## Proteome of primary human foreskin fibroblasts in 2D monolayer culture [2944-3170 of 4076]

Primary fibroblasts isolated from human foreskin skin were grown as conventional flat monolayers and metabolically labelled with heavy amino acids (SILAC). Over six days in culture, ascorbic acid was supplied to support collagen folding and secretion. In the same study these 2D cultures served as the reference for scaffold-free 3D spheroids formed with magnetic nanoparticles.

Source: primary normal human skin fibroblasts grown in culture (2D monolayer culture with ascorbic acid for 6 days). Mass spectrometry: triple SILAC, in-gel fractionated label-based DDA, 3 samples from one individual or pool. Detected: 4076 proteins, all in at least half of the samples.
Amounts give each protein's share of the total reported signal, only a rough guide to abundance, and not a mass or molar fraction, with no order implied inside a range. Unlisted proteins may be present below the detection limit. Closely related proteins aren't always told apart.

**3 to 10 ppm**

| gene | description |
| --- | --- |
| ABR | Active breakpoint cluster region-related protein |
| ACOX1 | Peroxisomal acyl-coenzyme A oxidase 1 |
| ACSF3 | Malonate--CoA ligase ACSF3, mitochondrial |
| ACY1 | Aminoacylase-1 |
| ADGRA2 | Adhesion G protein-coupled receptor A2 |
| AGFG1 | Arf-GAP domain and FG repeat-containing protein 1 |
| AGO1 | Protein argonaute-1 |
| ANAPC5 | Anaphase-promoting complex subunit 5 |
| APIP | Methylthioribulose-1-phosphate dehydratase |
| ARAF | Serine/threonine-protein kinase A-Raf |
| ARID5B | AT-rich interactive domain-containing protein 5B |
| ARPC5 | Actin-related protein 2/3 complex subunit 5 |
| ASAP2 | Arf-GAP with SH3 domain, ANK repeat and PH domain-containing protein 2 |
| ASCC1 | Activating signal cointegrator 1 complex subunit 1 |
| ATP1B1 | Sodium/potassium-transporting ATPase subunit beta-1 |
| ATP2C1 | Calcium-transporting ATPase type 2C member 1 |
| BABAM2 | BRISC and BRCA1-A complex member 2 |
| BICD2 | Protein bicaudal D homolog 2 |
| BIN1 | Myc box-dependent-interacting protein 1 |
| BMP2K | BMP-2-inducible protein kinase |
| BTF3 | Transcription factor BTF3 |
| C1R | Complement C1r subcomponent |
| C9orf78 | Splicing factor C9orf78 |
| CAAP1 | Caspase activity and apoptosis inhibitor 1 |
| CBX3 | Chromobox protein homolog 3 |
| CCDC86 | Coiled-coil domain-containing protein 86 |
| CCDC9 | Coiled-coil domain-containing protein 9 |
| CCDC9B | Coiled-coil domain-containing protein 9B |
| CCZ1/CCZ1B | Vacuolar fusion protein CCZ1 homolog |
| CDK4 | Cyclin-dependent kinase 4 |
| CEBPB | CCAAT/enhancer-binding protein beta |
| CEP41 | Centrosomal protein of 41 kDa |
| CERCAM | Inactive glycosyltransferase 25 family member 3 |
| CERS2 | Ceramide synthase 2 |
| CERT1 | Ceramide transfer protein |
| CHMP1B | Charged multivesicular body protein 1b |
| CIZ1 | Cip1-interacting zinc finger protein |
| CLNS1A | Methylosome subunit pICln |
| CMBL | Carboxymethylenebutenolidase homolog |
| COL14A1 | Collagen alpha-1(XIV) chain |
| COMT | Catechol O-methyltransferase |
| COQ8A | Atypical kinase COQ8A, mitochondrial |
| CPQ | Carboxypeptidase Q |
| CUX1 | Homeobox protein cut-like 1 |
| CWC27 | Spliceosome-associated protein CWC27 homolog |
| CYC1 | Cytochrome c1, heme protein, mitochondrial |
| CYRIB | CYFIP-related Rac1 interactor B |
| DAXX | Death domain-associated protein 6 |
| DBR1 | Lariat debranching enzyme |
| DCAF7 | DDB1- and CUL4-associated factor 7 |
| DCP1A | mRNA-decapping enzyme 1A |
| DDX23 | Probable ATP-dependent RNA helicase DDX23 |
| DECR2 | Peroxisomal 2,4-dienoyl-CoA reductase [(3E)-enoyl-CoA-producing] |
| DNAJB12 | DnaJ homolog subfamily B member 12 |
| DNASE2 | Deoxyribonuclease-2-alpha |
| DPP7 | Dipeptidyl peptidase 2 |
| DPY19L1 | Protein C-mannosyl-transferase DPY19L1 |
| EDF1 | Endothelial differentiation-related factor 1 |
| EIF4ENIF1 | Eukaryotic translation initiation factor 4E transporter |
| ELP3 | Elongator complex protein 3 |
| EMILIN2 | EMILIN-2 |
| EPHA4 | Ephrin type-A receptor 4 |
| ERCC2 | General transcription and DNA repair factor IIH helicase subunit XPD |
| ESRP1 | Epithelial splicing regulatory protein 1 |
| EXOSC2 | Exosome complex component RRP4 |
| EXOSC4 | Exosome complex component RRP41 |
| FAM91A1 | Protein FAM91A1 |
| FAT3 | Protocadherin Fat 3 |
| FBXO7 | F-box only protein 7 |
| FGFBP1 | Fibroblast growth factor-binding protein 1 |
| FRAS1 | Extracellular matrix organizing protein FRAS1 |
| FYTTD1 | UAP56-interacting factor |
| GAA | Lysosomal alpha-glucosidase |
| GBP2 | Guanylate-binding protein 2 |
| GCDH | Glutaryl-CoA dehydrogenase, mitochondrial |
| GDA | Guanine deaminase |
| GGA1 | ADP-ribosylation factor-binding protein GGA1 |
| GLMN | Glomulin |
| GNA13 | Guanine nucleotide-binding protein subunit alpha-13 |
| GPR89B/GPR89A | Golgi pH regulator B |
| GRWD1 | Glutamate-rich WD repeat-containing protein 1 |
| GTF2H1 | General transcription factor IIH subunit 1 |
| GTF3C3 | General transcription factor 3C polypeptide 3 |
| H1-1 | Histone H1.1 |
| HACL1 | 2-hydroxyacyl-CoA lyase 1 |
| HAUS6 | HAUS augmin-like complex subunit 6 |
| HCCS | Holocytochrome c-type synthase |
| HDHD5 | Haloacid dehalogenase-like hydrolase domain-containing 5 |
| HEATR5B | HEAT repeat-containing protein 5B |
| HERC2 | E3 ubiquitin-protein ligase HERC2 |
| HPRT1 | Hypoxanthine-guanine phosphoribosyltransferase |
| HTATSF1 | 17S U2 SnRNP complex component HTATSF1 |
| IFIT2 | Interferon-induced protein with tetratricopeptide repeats 2 |
| IGFBP3 | Insulin-like growth factor-binding protein 3 |
| INPP4B | Inositol polyphosphate 4-phosphatase type II |
| INPP5F | Phosphatidylinositide phosphatase SAC2 |
| INTS13 | Integrator complex subunit 13 |
| IRAG1 | Inositol 1,4,5-triphosphate receptor associated 1 |
| JMY | Junction-mediating and -regulatory protein |
| KLC4 | Kinesin light chain 4 |
| LGMN | Legumain |
| MACROH2A2 | Core histone macro-H2A.2 |
| MECP2 | Methyl-CpG-binding protein 2 |
| MED16 | Mediator of RNA polymerase II transcription subunit 16 |
| MFSD10 | Major facilitator superfamily domain-containing protein 10 |
| MGAT2 | Alpha-1,6-mannosyl-glycoprotein 2-beta-N-acetylglucosaminyltransferase |
| MIPEP | Mitochondrial intermediate peptidase |
| MPHOSPH10 | U3 small nucleolar ribonucleoprotein protein MPP10 |
| MRM3 | rRNA methyltransferase 3, mitochondrial |
| MRPL24 | Large ribosomal subunit protein uL24m |
| MRPL39 | Large ribosomal subunit protein mL39 |
| MRPL45 | Large ribosomal subunit protein mL45 |
| MRPS15 | Small ribosomal subunit protein uS15m |
| MRPS27 | Small ribosomal subunit protein mS27 |
| MVK | Mevalonate kinase |
| MX2 | Interferon-induced GTP-binding protein Mx2 |
| NAA30 | N-alpha-acetyltransferase 30 |
| NBN | Nibrin |
| NCOA5 | Nuclear receptor coactivator 5 |
| NDUFS3 | NADH dehydrogenase [ubiquinone] iron-sulfur protein 3, mitochondrial |
| NELFB | Negative elongation factor B |
| NELFCD | Negative elongation factor C/D |
| NFIC | Nuclear factor 1 C-type |
| NHSL3 | NHS-like protein 3 |
| NIPBL | Nipped-B-like protein |
| NIPSNAP1 | Protein NipSnap homolog 1 |
| NOL10 | Nucleolar protein 10 |
| NOP9 | Nucleolar protein 9 |
| NOSIP | Nitric oxide synthase-interacting protein |
| NSMAF | Protein FAN |
| NUDT9 | ADP-ribose pyrophosphatase, mitochondrial |
| NUP58 | Nucleoporin p58/p45 |
| OSBPL5 | Oxysterol-binding protein-related protein 5 |
| PALS1 | Protein PALS1 |
| PBK | Lymphokine-activated killer T-cell-originated protein kinase |
| PCCB | Propionyl-CoA carboxylase beta chain, mitochondrial |
| PGRMC2 | Membrane-associated progesterone receptor component 2 |
| PHAX | Phosphorylated adapter RNA export protein |
| PIGT | GPI-anchor transamidase component PIGT |
| PIK3R2 | Phosphatidylinositol 3-kinase regulatory subunit beta |
| POLD2 | DNA polymerase delta subunit 2 |
| PPID | Peptidyl-prolyl cis-trans isomerase D |
| PPIE | Peptidyl-prolyl cis-trans isomerase E |
| PPIL4 | Peptidyl-prolyl cis-trans isomerase-like 4 |
| PPP4R2 | Serine/threonine-protein phosphatase 4 regulatory subunit 2 |
| PRDX3 | Thioredoxin-dependent peroxide reductase, mitochondrial |
| PREB | Guanine nucleotide-exchange factor SEC12 |
| PRPSAP2 | Phosphoribosyl pyrophosphate synthase-associated protein 2 |
| PSMB3 | Proteasome subunit beta type-3 |
| PSPH | Phosphoserine phosphatase |
| PTBP3 | Polypyrimidine tract-binding protein 3 |
| PTGES2 | Prostaglandin E synthase 2 |
| PTPN14 | Tyrosine-protein phosphatase non-receptor type 14 |
| PUM3 | Pumilio homolog 3 |
| PUS1 | Pseudouridylate synthase 1 homolog |
| PYCR2 | Pyrroline-5-carboxylate reductase 2 |
| RAB10 | Ras-related protein Rab-10 |
| RAB18 | Ras-related protein Rab-18 |
| RAB1B | Ras-related protein Rab-1B |
| RAB23 | Ras-related protein Rab-23 |
| RASA2 | Ras GTPase-activating protein 2 |
| RASAL2 | Ras GTPase-activating protein nGAP |
| RCL1 | RNA 3'-terminal phosphate cyclase-like protein |
| RCOR1 | REST corepressor 1 |
| RDH14 | Retinol dehydrogenase 14 |
| RETSAT | All-trans-retinol 13,14-reductase |
| RHOT1 | Mitochondrial Rho GTPase 1 |
| RIMOC1 | RAB7A-interacting MON1-CCZ1 complex subunit 1 |
| RIOX1 | Ribosomal oxygenase 1 |
| RIPK2 | Receptor-interacting serine/threonine-protein kinase 2 |
| RMDN3 | Regulator of microtubule dynamics protein 3 |
| RNASEH2A | Ribonuclease H2 subunit A |
| RNF20 | E3 ubiquitin-protein ligase BRE1A |
| RPS13 | Small ribosomal subunit protein uS15 |
| RPS16 | Small ribosomal subunit protein uS9 |
| RPS26/RPS26P11 | Small ribosomal subunit protein eS26 |
| RRM2B | Ribonucleoside-diphosphate reductase subunit M2 B |
| RTCA | RNA 3'-terminal phosphate cyclase |
| RTRAF | RNA transcription, translation and transport factor protein |
| SCAF11 | Protein SCAF11 |
| SCPEP1 | Retinoid-inducible serine carboxypeptidase |
| SERPINB9 | Serpin B9 |
| SETD3 | Actin-histidine N-methyltransferase |
| SETD7 | Histone-lysine N-methyltransferase SETD7 |
| SHOC2 | Leucine-rich repeat protein SHOC-2 |
| SLC16A7 | Monocarboxylate transporter 2 |
| SLC35F6 | Solute carrier family 35 member F6 |
| SLC38A10 | Solute carrier family 38 member 10 |
| SMG1 | Serine/threonine-protein kinase SMG1 |
| SMG8 | Nonsense-mediated mRNA decay factor SMG8 |
| SOD2 | Superoxide dismutase [Mn], mitochondrial |
| SOWAHC | Ankyrin repeat domain-containing protein SOWAHC |
| SRSF3 | Serine/arginine-rich splicing factor 3 |
| STK11IP | Serine/threonine-protein kinase 11-interacting protein |
| STRIP1 | Striatin-interacting protein 1 |
| SVEP1 | Sushi, von Willebrand factor type A, EGF and pentraxin domain-containing protein 1 |
| SYNRG | Synergin gamma |
| TAOK1 | Serine/threonine-protein kinase TAO1 |
| TASOR | Protein TASOR |
| TBC1D24 | TBC1 domain family member 24 |
| TEX264 | Testis-expressed protein 264 |
| TMED1 | Transmembrane emp24 domain-containing protein 1 |
| TMEM106B | Transmembrane protein 106B |
| TMEM109 | Voltage-gated monoatomic cation channel TMEM109 |
| TMX2 | Thioredoxin-related transmembrane protein 2 |
| TP53RK | EKC/KEOPS complex subunit TP53RK |
| TPT1 | Translationally-controlled tumor protein |
| TRIM26 | Tripartite motif-containing protein 26 |
| TSC1 | Hamartin |
| TSEN34 | tRNA-splicing endonuclease subunit Sen34 |
| TSPYL5 | Testis-specific Y-encoded-like protein 5 |
| TTC38 | Tetratricopeptide repeat protein 38 |
| TUSC3 | Dolichyl-diphosphooligosaccharide--protein glycosyltransferase subunit TUSC3 |
| UBE2K | Ubiquitin-conjugating enzyme E2 K |
| UTP15 | U3 small nucleolar RNA-associated protein 15 homolog |
| UTP18 | U3 small nucleolar RNA-associated protein 18 homolog |
| VPS36 | Vacuolar protein-sorting-associated protein 36 |
| VPS37B | Vacuolar protein sorting-associated protein 37B |
| VPS45 | Vacuolar protein sorting-associated protein 45 |
| VRK1 | Serine/threonine-protein kinase VRK1 |
| WBP2 | WW domain-binding protein 2 |
| WDR3 | WD repeat-containing protein 3 |
| WDR91 | WD repeat-containing protein 91 |
| YIPF3 | Protein YIPF3 |
| ZC3HAV1L | Zinc finger CCCH-type antiviral protein 1-like |
| ZMYM2 | Zinc finger MYM-type protein 2 |
| ZNF622 | Cytoplasmic 60S subunit biogenesis factor ZNF622 |